Amino acids and related polar metabolites in vehicle-treated human HepG2 hepatoma cells

Human HepG2 hepatoma cells were given DMSO vehicle for 30 minutes in serum-free high-glucose DMEM. They served as controls for the mitochondrial uncoupler OPC-163493. The cells were washed in mannitol, extracted in methanol, and their small polar metabolites were quantified by capillary electrophoresis time-of-flight mass spectrometry.

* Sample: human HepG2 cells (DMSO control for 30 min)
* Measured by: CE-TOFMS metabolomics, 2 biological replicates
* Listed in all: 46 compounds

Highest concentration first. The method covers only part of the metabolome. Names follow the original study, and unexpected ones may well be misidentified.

Glutamic acid; Glutamine; Threonine; Glycine; Serine; Glutathione; Alanine; Aspartic acid; Proline; Valine; Leucine; Isoleucine; Glutathione disulfide; Tyrosine.
Methionine; Phenylalanine; Creatine; Histidine; Lysine; Cystathionine; S-Adenosylmethionine; Arginine; Carnitine; Tryptophan; Betaine; Cysteine; Asparagine; beta-Alanine.
Choline; cis-3-Hydroxyproline; Ornithine; S-Adenosylhomocysteine; Spermine; Argininosuccinic acid; Adenine; Homoserine; Citrulline; Adenosine; Carnosine; Spermidine; Sarcosine: detected in 1 of 2; GABA.
Creatinine; Putrescine; Guanosine: detected in 1 of 2; Betaine aldehyde: detected in 1 of 2.

Glutamate and glutamine lead the list, followed by threonine, glycine, serine and glutathione, which is typical of cultured cells fed a glutamine-rich medium. Reduced glutathione is several-fold more abundant than its disulfide.